# Structural maintenance of chromosomes protein 2 (MAL13P1.96) in Plasmodium falciparum [Q8IED2]

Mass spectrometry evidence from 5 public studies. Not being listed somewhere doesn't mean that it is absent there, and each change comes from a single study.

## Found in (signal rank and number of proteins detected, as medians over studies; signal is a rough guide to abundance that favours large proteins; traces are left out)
- stage V gametocytes: no. 740 of 2300 (1 study)
- ookinetes: no. 720 of 1400 (1 study)
- cultured cells: no. 1400 of 3800 (2 studies, 770 to 2100)
- gametocytes: no. 1700 of 4300 (1 study)
- asexual blood stage (Plasmodium falciparum with Homo sapiens): no. 2500 of 5900 (1 study)

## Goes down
- Plasmodium falciparum parasites in cultured human red blood cells, whole cell lysate | GID1 knockout vs wild type | 2× (n=5)
- Plasmodium falciparum parasites in cultured human red blood cells, whole cell lysate | GID2 knockout vs wild type | 2.4× (n=5)
- Plasmodium falciparum IGP2 gametocytes in cultured human red blood cells | DPL deletion vs wild type, day 6 | 2× (n=4)
- Plasmodium falciparum IGP2 gametocytes in cultured human red blood cells | DPL deletion vs wild type, day 9 | 2.2× (n=4)
- Plasmodium falciparum IGP2 gametocytes in cultured human red blood cells | DPL deletion vs wild type, day 12 | 3.2× (n=4)